Rpb5, RPB5 homolog in Drosophila melanogaster [Q7JZF5]

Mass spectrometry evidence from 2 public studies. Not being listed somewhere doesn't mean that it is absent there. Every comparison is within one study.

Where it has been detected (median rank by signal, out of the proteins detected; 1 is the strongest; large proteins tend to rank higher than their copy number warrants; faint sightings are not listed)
• whole body: rank 2100 of 3100 (1 study)

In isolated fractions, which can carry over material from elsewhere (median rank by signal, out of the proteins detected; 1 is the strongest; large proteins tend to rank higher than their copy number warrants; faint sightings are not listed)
• L2-4 cells, chromatin: rank 290 of 3400 (1 study)
• L2-4 cells, final pellet: rank 820 of 3300 (1 study)
• L2-4 cells, cytoplasm: rank 830 of 3300 (1 study)
• L2-4 cells, soluble nuclear extract: rank 930 of 3800 (1 study)